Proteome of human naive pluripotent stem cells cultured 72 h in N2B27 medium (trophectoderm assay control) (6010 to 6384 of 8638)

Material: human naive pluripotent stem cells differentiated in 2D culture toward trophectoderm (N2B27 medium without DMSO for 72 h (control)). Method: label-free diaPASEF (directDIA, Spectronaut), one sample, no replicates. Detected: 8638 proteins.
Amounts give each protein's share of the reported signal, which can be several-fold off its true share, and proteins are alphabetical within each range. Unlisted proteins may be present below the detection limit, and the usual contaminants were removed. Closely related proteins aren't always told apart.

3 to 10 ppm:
AAGAB; ACKR3; ALDH1A1; ALMS1; AP4S1; APOBEC3F; APOOL; ARHGAP26; ARHGAP44; ARHGEF5; ARID4A; ARMC10; ATG4D; B3GNT2.
BAP1; BCAS2; BCKDHA; BIN3; BMI1; BNIP2; BRAF; BSCL2; BTN2A1; C15orf39; C15orf40; C19orf47; C8orf82; CABIN1.
CADM1; CAPN15; CARD11; CARD19; CBLB; CCDC106; CCM2; CCP110; CDT1; CENPB; CENPH; CENPI; CENPN; CENPO.
CEP250; CEP85L; CFAP45; CHD7; CHMP4C; CHP1; CHPT1; CHSY1; CLCN3; CLEC16A; CLSPN; CNOT6L; COL1A2; COL4A2.
COL4A3; COLEC12; COP1; COQ8B; CRIPT; CRYBG2; CTDSP1; CUL7; CYBA; DAB2; DDX12P; DGLUCY; DHRS7B; DHX40.
DLG5; DMAC2L; DNAJC1; DNAJC25; DNAJC5; DOCK1; DTNB; DTWD2; DUS1L; DYNC2H1; DYNC2I2; DYSF; ECSIT; EEIG2.
EGFR; EIF2AK3; ELF3; ELMO2; EMSY; ENTPD4; EPG5; EPHA7; EPHA8; EXOG; FADS3; FAM162B; FAM76A; FARP1.
FBXO3; FERMT1; FGF4; FKBPL; FLRT3; FRMPD1; FYTTD1; GAA; GAL; GALNT11; GALNT4; GCA; GEMIN6; GHDC.
GNPTG; GOLM2; GON4L; GORAB; GPATCH1; GPBP1; GSTM2; GTPBP2; GTPBP8; H2AC4/H2AC25; HDGFL3; HENMT1; HSD17B8; HYPK.
IBTK; IGF1R; IKBIP; IKBKB; IMPACT; ING1; INPP5K; IP6K1; IPO13; ITFG2; ITPR2; KANSL2; KAT6A; KCTD3.
KDELR2; KDM6A; KIAA1191; KIF18A; KIF18B; KIF3B; KLF16; LARP6; LENG9; LGALS3BP; LIAS; LIMK1; LIPH; LNPK.
LPAR2; LRCH3; LRIG2; LRRC42; LRRC8E; LXN; MAFG; MAFK; MAPK13; MAPKAP1; MAPRE2; MARK1; MBD1; MBIP.
MBP; MDP1; MED12; MED19; MED26; MED4; MEF2D; MFSD5; MGRN1; MICAL3; MICOS13; MIER1; MINDY3; MLYCD.
MOB3B; MPLKIP; MPP2; MPP7; MRPL32; MRPL50; MRTFB; MSRB2; MTRF1L; NAB2; NBEAL1; NCOA2; NDRG1; NDUFA3.
NEFL; NEK6; NFAT5; NFKBIL1; NFX1; NFYB; NGRN; NKTR; NME6; NMT2; NOTCH3; NRDE2; NUBPL; OGDHL.
OGFOD3; ORAI1; OSBPL1A; OSTM1; P3H3; PABPC4L; PAK5; PCGF2; PCSK6; PCTP; PDCD7; PDGFA; PDGFRA; PDSS2.
PGAP6; PHLDA2; PI4K2B; PIBF1; PIGO; PIH1D1; PIPOX; PKNOX1; PLEKHG3; PMAIP1; PNPLA8; POC1A; PON2; PREPL.
PRKAR1B; PRKCZ; PRR11; PTPMT1; PXK; QSOX1; R3HCC1L; R3HDM1; RAB11FIP4; RAB8B; RAD17; RAD9A; RAPGEF2; RASGRP2.
RB1; RBM23; RBM45; RBP7; RCHY1; RCOR2; RDH10; RFLNB; RGPD5; RIC1; RIPK4; RIPOR1; RMC1; RNF130.
RNF41; ROGDI; RPS6KA5; RXRA; SACS; SASS6; SAV1; SC5D; SCAI; SEC22A; SESN3; SETD1B; SH2D3A; SH3BP5.
SH3GL3; SH3TC1; SHKBP1; SIGIRR; SIN3B; SIRT6; SIX4; SLC12A7; SLC15A4; SLC16A2; SLC23A2; SLC30A6; SLC35B1; SLC35B4.
SLC38A7; SLC39A4; SLC4A11; SLC6A19; SLC7A11; SMAD3; SNAP47; SNCG; SNX19; SP3; SPICE1; STARD10; STAT2; STAT6.
STEAP3; SUPT20H; SYNGR3; SYS1; TACSTD2; TAF1; TAF1D; TAOK2; TBCEL; TBCK; TCF12; TEFM; TENT4A; TEPSIN.
TFE3; TGFBR3; THEM4; TICRR; TIMP1; TLCD1; TMEM179B; TMEM183A; TMEM39A; TNFAIP3; TNFAIP8; TNRC6B; TPBG; TPM1.
TRAF7; TRAM2; TRAPPC10; TRIM49; TSPAN14; TSPYL5; TTC7A; TTL; TTLL4; TUFT1; TUSC2; UBE2F; UBL3; USP1.
VAMP2; VPS13A; VPS8; WDR37; WDR41; XYLT2; YAP1; ZBTB17; ZBTB40; ZCRB1; ZFY; ZFYVE16; ZNF121; ZNF22.
ZNF268; ZNF292; ZNF431; ZNF444; ZNF507; ZNF512B; ZNF592; ZNF608; ZNF668; ZNF740; ZNF878.